# PC Lipoyl-binding domain-containing protein in Gallus gallus [A0A3Q2U983]

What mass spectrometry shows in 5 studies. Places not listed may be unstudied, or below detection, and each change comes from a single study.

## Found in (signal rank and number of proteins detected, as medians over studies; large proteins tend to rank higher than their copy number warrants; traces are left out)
• liver: no. 26 of 1200 (1 study)
• chondrogenic micromass culture: no. 2400 of 5900 (1 study)
• midbrain: no. 3200 of 5800 (1 study)
• bursa of Fabricius (Gallus gallus with Reticuloendotheliosis virus): no. 3800 of 5600 (1 study)

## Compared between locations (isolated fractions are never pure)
• Gallus gallus embryo cells; migrasomes (trypsin) vs cell body: 2.5× higher (n=2)